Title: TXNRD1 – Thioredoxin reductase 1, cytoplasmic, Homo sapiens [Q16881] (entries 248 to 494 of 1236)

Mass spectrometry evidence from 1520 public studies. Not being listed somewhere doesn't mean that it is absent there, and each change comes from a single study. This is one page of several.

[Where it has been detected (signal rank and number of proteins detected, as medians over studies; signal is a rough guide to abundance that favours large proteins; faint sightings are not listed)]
- Jurkat cells  no. 540 of 5600 (19 studies, middle half 440 to 740)
- QH cells  no. 430 of 3500 (1 study)
- cortical organoids  no. 510 of 4900 (4 studies, 360 to 750)
- monocyte-derived macrophages  no. 460 of 3900 (10 studies, middle half 290 to 860)
- liver microtissues  no. 270 of 1300 (1 study)
- H1299 cells  no. 630 of 7300 (3 studies, 430 to 940)
- lung endothelial cells  no. 680 of 8500 (1 study)
- HFFF-TERT fibroblasts (Homo sapiens with Human betaherpesvirus 5)  no. 620 of 7000 (2 studies, 620 to 630)
- RERF-LC-KJ cells  no. 430 of 3300 (1 study)
- MDA-MB-436 cells  no. 300 of 1600 (1 study)
- kidney endothelial cells  no. 690 of 8500 (1 study)
- trophectoderm-like cells  no. 700 of 8600 (1 study)
- cancer cell lines  no. 630 of 6900 (2 studies, 460 to 800)
- HMEC-1 cells  no. 440 of 3300 (1 study)
- NCI-H1975 cells  no. 560 of 5500 (2 studies, 500 to 620)
- LNCaP-abl cells  no. 330 of 1900 (1 study)
- AML blasts  no. 580 of 5800 (2 studies, 360 to 800)
- KM12L4a cells  no. 570 of 5600 (1 study)
- monocytes (Homo sapiens with Zika virus)  no. 410 of 2800 (1 study)
- cultured cancer cells  no. 700 of 8300 (1 study)
- OKF6/TERT1 cells  no. 500 of 4100 (1 study)
- midbrain organoids  no. 510 of 4400 (2 studies, 360 to 670)
- nasal epithelium ALI culture (Homo sapiens with Severe acute respiratory syndrome coronavirus 2)  no. 510 of 4300 (1 study)
- U2OS cells  no. 560 of 5200 (18 studies, middle half 340 to 810)
- A375R cells  no. 590 of 5600 (1 study)
- LNCaP cells  no. 550 of 5000 (8 studies, middle half 470 to 610)
- 1BR3-hTERT cells  no. 680 of 7400 (1 study)
- trophoblast stem cells  no. 570 of 5200 (2 studies, 530 to 610)
- MDA-MB-468 cells  no. 590 of 5600 (5 studies, 210 to 1300)
- RPTEC/TERT1 cells  no. 460 of 3300 (2 studies, 290 to 620)
- adrenal gland  no. 630 of 6300 (3 studies, 500 to 830)
- ES-2 cells  no. 560 of 4800 (1 study)
- luminal progenitor cells  no. 610 of 5800 (1 study)
- pancreatic β-like cell spheroids  no. 390 of 2400 (1 study)
- thoracic aorta  no. 670 of 6800 (1 study)
- cytotrophoblast progenitor cells  no. 440 of 2900 (1 study)
- Huh7 cells (Homo sapiens with MERS coronavirus)  no. 670 of 6900 (1 study)
- ML-2 cells  no. 620 of 5800 (1 study)
- UPMM3 cells  no. 460 of 3200 (1 study)
- lung tumor  no. 560 of 4700 (5 studies, 420 to 1100)
- fibroblasts  no. 620 of 5700 (6 studies, 190 to 1000)
- N/TERT keratinocytes  no. 560 of 4700 (1 study)
- LS1034 cells  no. 740 of 7900 (1 study)
- SK-N-SH cells (Homo sapiens with Severe acute respiratory syndrome coronavirus 2)  no. 570 of 4600 (1 study)
- skin mast cells  no. 450 of 2900 (1 study)
- LN-229 cells  no. 370 of 2000 (2 studies, 360 to 380)
- MOLT-16 cells  no. 490 of 3400 (1 study)
- Flp-In T-REx 293 cells  no. 770 of 8300 (1 study)
- naive pluripotent stem cells  no. 550 of 4300 (1 study)
- LOUCY cells  no. 510 of 3600 (1 study)
- IMR-90 cells  no. 730 of 7500 (1 study)
- differentiated neural progenitor cells  no. 650 of 5900 (1 study)
- OVCAR-3 cells  no. 730 of 7300 (3 studies, 510 to 810)
- DKFZ-BT40 cells  no. 640 of 5600 (1 study)
- ERα-CALUX cells  no. 590 of 4700 (1 study)
- hTERT-BJ-5ta fibroblasts  no. 410 of 2300 (1 study)
- gastric cancer cell lines  no. 740 of 7500 (1 study)
- IMR-32 cells  no. 480 of 3200 (1 study)
- GSC456 glioblastoma stem cells  no. 720 of 7000 (1 study)
- right atrium  no. 630 of 5200 (2 studies, 520 to 740)
- HEK293A cells  no. 580 of 4400 (1 study)
- SK-MEL-147 cells  no. 780 of 8000 (1 study)
- LPS141 cells  no. 710 of 6600 (1 study)
- SEM cells  no. 790 of 8100 (1 study)
- D283 Med cells  no. 860 of 9600 (1 study)
- SIG-M5 cells  no. 670 of 5800 (1 study)
- PL-21 cells  no. 670 of 5700 (1 study)
- Hs 578T cells  no. 660 of 5600 (2 studies, 330 to 1000)
- HPAC cells  no. 440 of 2400 (3 studies, 420 to 760)
- Ewing sarcoma xenograft tumors (Homo sapiens with Mus musculus)  no. 660 of 5600 (1 study)
- meibomian gland carcinoma cells  no. 540 of 3800 (1 study)
- NB4 cells  no. 630 of 4900 (2 studies, 370 to 880)
- Ishikawa cells  no. 660 of 5400 (2 studies, 440 to 880)
- HCT116 cells  no. 660 of 5300 (33 studies, middle half 570 to 840)
- cultured adipocytes  no. 700 of 6000 (1 study)
- stem cell-derived cerebral organoids  no. 680 of 5600 (1 study)
- pleura  no. 670 of 5500 (1 study)
- medulloblastoma tumor  no. 820 of 8300 (1 study)
- bone marrow stromal cells  no. 480 of 2800 (2 studies, 98 to 860)
- HAP1 cells  no. 760 of 7000 (12 studies, middle half 510 to 1000)
- JeKo-1 cells  no. 680 of 5500 (1 study)
- astrocytes (Homo sapiens with Human immunodeficiency virus 1 with Severe acute respiratory syndrome coronavirus 2)  no. 680 of 5600 (1 study)
- Hep3B2.1-7 cells  no. 740 of 6600 (1 study)
- CD34+ hematopoietic stem/progenitor cells  no. 770 of 7000 (1 study)
- adipose tissue mast cells  no. 500 of 3000 (1 study)
- pancreatic duct-like organoids  no. 660 of 5200 (2 studies, 540 to 780)
- PL45 cells  no. 460 of 2500 (1 study)
- OE33 cells  no. 620 of 4600 (2 studies, 600 to 640)
- DLD-1 cells  no. 600 of 4200 (8 studies, middle half 450 to 740)
- C-28/I2 cells  no. 570 of 3800 (1 study)
- iPSC-derived microglia  no. 640 of 4800 (4 studies, 460 to 1200)
- urinary bladder  no. 630 of 4600 (1 study)
- imBMEP-A cells  no. 560 of 3500 (1 study)
- prostate cancer cells  no. 630 of 4500 (4 studies, 120 to 1900)
- bronchoalveolar lavage fluid  no. 400 of 1800 (5 studies, 140 to 1900)
- iPSC-derived retinal pigment epithelium  no. 830 of 7600 (1 study)
- KMS-34 cells  no. 650 of 4700 (1 study)
- iPSC-derived podocytes  no. 560 of 3400 (1 study)
- Huh7 cells (Homo sapiens with Severe acute respiratory syndrome coronavirus 2)  no. 730 of 5900 (2 studies, 370 to 1100)
- HLE-B3 cells  no. 650 of 4600 (1 study)
- bronchial epithelial cells (Homo sapiens with Severe acute respiratory syndrome coronavirus 2)  no. 700 of 5400 (1 study)
- BEAS-2B cells  no. 630 of 4400 (2 studies, 320 to 950)
- ovarian clear cell carcinoma cells  no. 750 of 6100 (1 study)
- PeTa cells  no. 580 of 3700 (1 study)
- THP-1 macrophages  no. 550 of 3200 (11 studies, middle half 420 to 630)
- VCaP cells  no. 770 of 6300 (2 studies, 590 to 940)
- HSB-2 cells  no. 560 of 3300 (1 study)
- COR-L24 cells  no. 900 of 8500 (1 study)
- 1321N1 cells  no. 1000 of 11000 (1 study)
- foreskin fibroblasts  no. 530 of 3000 (3 studies, 120 to 610)
- induced hepatocytes  no. 740 of 5900 (1 study)
- OPM-2 cells  no. 880 of 8100 (1 study)
- Hs 766T cells  no. 480 of 2400 (2 studies, 310 to 640)
- cortex-derived Silk-Ovarioids  no. 240 of 580 (1 study)
- H9 embryonic stem cells  no. 670 of 4600 (1 study)
- ABC-1 cells  no. 570 of 3300 (1 study)
- pancreatic neuroendocrine neoplasm  no. 830 of 7000 (1 study)
- Huh7 cells  no. 840 of 7000 (12 studies, middle half 650 to 1200)
- BT12 cells  no. 480 of 2400 (1 study)
- U1 cells (Homo sapiens with Human immunodeficiency virus 1)  no. 800 of 6400 (1 study)
- bone marrow stromal stem cells  no. 610 of 3700 (1 study)
- bone marrow leukemic blasts  no. 470 of 2200 (1 study)
- KBM-7 cells  no. 880 of 7500 (1 study)
- SUIT-2 cells  no. 480 of 2300 (2 studies, 410 to 560)
- diffuse intrinsic pontine glioma cells  no. 520 of 2600 (1 study)
- ALL-SIL cells  no. 580 of 3300 (1 study)
- astrocytes  no. 640 of 4000 (3 studies, 550 to 720)
- HT-29 cells  no. 860 of 7100 (6 studies, 420 to 930)
- myotubes  no. 510 of 2500 (3 studies, 220 to 920)
- A431 cells  no. 800 of 6200 (4 studies, 600 to 1200)
- CaOV3 cells  no. 720 of 5000 (1 study)
- A431/CCKBR cells  no. 610 of 3500 (1 study)
- LGG275 astrocytoma cells  no. 750 of 5300 (1 study)
- glioblastoma stem cells  no. 560 of 2900 (2 studies, 110 to 1000)
- RD cells  no. 910 of 7700 (2 studies, 850 to 970)
- mesenchymal stem cells  no. 720 of 4800 (4 studies, 150 to 1700)
- SK-BR-3 cells  no. 780 of 5600 (3 studies, 170 to 1500)
- nasal secretions  no. 390 of 1400 (1 study)
- HFE cells  no. 430 of 1700 (1 study)
- cerebral organoids  no. 770 of 5400 (9 studies, middle half 590 to 1300)
- trophectoderm stem cells  no. 580 of 3000 (1 study)
- liver spheroids  no. 630 of 3600 (2 studies, 580 to 680)
- SW480 cells  no. 850 of 6500 (9 studies, middle half 690 to 1000)
- hepatocyte spheroids  no. 600 of 3200 (3 studies, 510 to 840)
- NCH82 cells  no. 540 of 2600 (1 study)
- glomeruli  no. 660 of 3800 (2 studies, 610 to 720)
- reticulocytes  no. 370 of 1200 (1 study)
- DKFZ-BT66 cells  no. 810 of 5700 (1 study)
- blood neutrophils  no. 660 of 3800 (9 studies, middle half 630 to 990)
- air-liquid interface bronchial epithelial cultures (Homo sapiens with Rhinovirus C)  no. 470 of 1900 (1 study)
- hematopoietic stem cells  no. 640 of 3500 (1 study)
- heart  no. 700 of 4200 (3 studies, 520 to 1300)
- leukemic stem/progenitor cells  no. 960 of 7800 (1 study)
- transplanted colon organoids  no. 740 of 4700 (1 study)
- synovial fibroblasts  no. 690 of 4100 (2 studies, 430 to 950)
- microglia  no. 920 of 7200 (1 study)
- intrahepatic cholangiocarcinoma cell lines  no. 560 of 2700 (1 study)
- peripheral blood AML blasts  no. 810 of 5500 (1 study)
- U937 cells  no. 830 of 5800 (5 studies, 770 to 1400)
- LX-2 cells  no. 930 of 7300 (2 studies, 720 to 1100)
- enteroids  no. 870 of 6300 (1 study)
- RS4;11 cells  no. 830 of 5800 (1 study)
- choroid plexus organoids  no. 870 of 6300 (1 study)
- endometrial organoids  no. 360 of 1100 (1 study)
- induced pluripotent stem cells  no. 900 of 6700 (19 studies, middle half 770 to 1400)
- ovarian tumor  no. 940 of 7300 (3 studies, 880 to 1100)
- peripheral blood leukemia cells  no. 830 of 5600 (3 studies, 810 to 860)
- peripheral blood leukocytes  no. 700 of 4100 (1 study)
- bronchial epithelial cells (Homo sapiens with Severe acute respiratory syndrome-related coronavirus)  no. 810 of 5400 (1 study)
- CHME3 cells  no. 680 of 3800 (1 study)
- SET-2 cells  no. 860 of 5900 (1 study)
- RKO cells  no. 810 of 5200 (9 studies, middle half 500 to 1100)
- HPB-ALL cells  no. 640 of 3200 (1 study)
- B-ALL cells  no. 480 of 1800 (1 study)
- HEK293 Flp-In cells  no. 1000 of 8400 (1 study)
- maternal-fetal contact region  no. 390 of 1200 (1 study)
- HBEC3-KT cells  no. 770 of 4600 (1 study)
- DAOY cells  no. 870 of 5900 (2 studies, 450 to 1300)
- THP-1 cells (Homo sapiens with Semliki Forest virus)  no. 800 of 4900 (1 study)
- adipose-derived stem cells  no. 630 of 3100 (1 study)
- blood  no. 530 of 2200 (2 studies, 500 to 560)
- interventricular septum  no. 840 of 5400 (1 study)
- 22Rv1 cells  no. 810 of 5100 (9 studies, middle half 670 to 1600)
- thymus  no. 630 of 3100 (1 study)
- Expi293F cells  no. 670 of 3400 (1 study)
- RCC4 cells  no. 910 of 6300 (1 study)
- HK-2 cells  no. 780 of 4600 (2 studies, 720 to 840)
- osteoblasts  no. 970 of 7100 (1 study)
- T-ALL cells  no. 800 of 4800 (2 studies, 790 to 810)
- colorectal cancer organoids  no. 910 of 6200 (3 studies, 260 to 970)
- MSTO-211H spheroids  no. 220 of 360 (1 study)
- neural stem cell spheroids  no. 600 of 2600 (1 study)
- telencephalic organoids  no. 890 of 5900 (1 study)
- medulla-derived Silk-Ovarioids  no. 280 of 580 (1 study)
- SH-SY5Y cells  no. 980 of 7100 (15 studies, middle half 790 to 1300)
- sputum  no. 590 of 2600 (1 study)
- CD34+ bone marrow cells  no. 750 of 4100 (1 study)
- lung  no. 680 of 3400 (9 studies, middle half 580 to 1100)
- SK-MEL-28 cells  no. 980 of 7000 (2 studies, 470 to 1500)
- Ramos cells  no. 780 of 4500 (5 studies, 470 to 1200)
- mammary xenograft tumor (Homo sapiens with Mus musculus)  no. 1100 of 8100 (1 study)
- iPSC-derived neural cells  no. 1100 of 8300 (1 study)
- K562 cells  no. 910 of 5900 (23 studies, middle half 660 to 1200)
- ME-1 cells  no. 900 of 5800 (1 study)
- MDA-MB-415 cells  no. 750 of 4000 (1 study)
- TEX cells  no. 970 of 6800 (1 study)
- NIH:OVCAR-3 cells  no. 830 of 4900 (1 study)
- infrarenal aorta  no. 570 of 2300 (1 study)
- BE(2)-C cells  no. 880 of 5400 (2 studies, 540 to 1200)
- Huh-7 Lunet cells  no. 620 of 2700 (1 study)
- P12-ICHIKAWA cells  no. 690 of 3300 (1 study)
- BxPC-3 cells  no. 690 of 3400 (2 studies)
- PEER cells  no. 690 of 3400 (1 study)
- colon organoids  no. 690 of 3300 (3 studies, 680 to 720)
- cultured breast cell line  no. 1000 of 6900 (1 study)
- red blood cells  no. 340 of 800 (4 studies, 230 to 360)
- OV231 cells  no. 1000 of 7200 (1 study)
- carotid artery  no. 560 of 2200 (1 study)
- ovarian carcinoma  no. 800 of 4400 (1 study)
- brain organoids (Homo sapiens with Oropouche virus)  no. 870 of 5200 (1 study)
- iPSC-derived macrophages  no. 810 of 4500 (4 studies, 420 to 1200)
- iPSC-derived neurons  no. 990 of 6800 (6 studies, 770 to 1300)
- Kasumi-1 cells  no. 860 of 5000 (2 studies, 640 to 1100)
- breast cell lines  no. 590 of 2300 (1 study)
- OCI-AML2 cells  no. 950 of 6100 (1 study)
- H1975 cells  no. 670 of 3000 (1 study)
- mobilized peripheral blood CD34+ cells  no. 1100 of 8300 (1 study)
- SW48 cells  no. 710 of 3400 (1 study)
- MCF7 and T47D cells  no. 1100 of 7400 (1 study)
- OCI-AML5 cells  no. 940 of 5900 (1 study)
- SeAx cells  no. 720 of 3500 (1 study)
- MCF-7 cells  no. 820 of 4400 (34 studies, middle half 610 to 1100)
- SaOS-2 cells  no. 900 of 5400 (2 studies, 320 to 1500)
- C1R cells  no. 590 of 2200 (1 study)
- neural progenitor cells  no. 1000 of 6500 (4 studies, 540 to 1400)
- NCI-H929 cells  no. 1100 of 8500 (1 study)
- SW480 and SW620 cells  no. 760 of 3700 (1 study)
- bronchial epithelial cells  no. 920 of 5500 (1 study)
- NCI-H292 cells  no. 560 of 2000 (1 study)
- olfactory mucosa  no. 720 of 3300 (1 study)
- MV4-11 cells  no. 1000 of 6700 (5 studies, 920 to 1200)
- T47D cells  no. 820 of 4300 (8 studies, middle half 690 to 1100)
- MM.1S cells  no. 950 of 5600 (8 studies, middle half 750 to 1200)
- CFPAC-1 cells  no. 590 of 2200 (2 studies, 530 to 650)
- TIG-3 cells  no. 1000 of 6700 (1 study)
- Huh7 cells (Homo sapiens with SARS coronavirus)  no. 1000 of 6500 (1 study)
- SU-DIPGXIII cells  no. 650 of 2600 (1 study)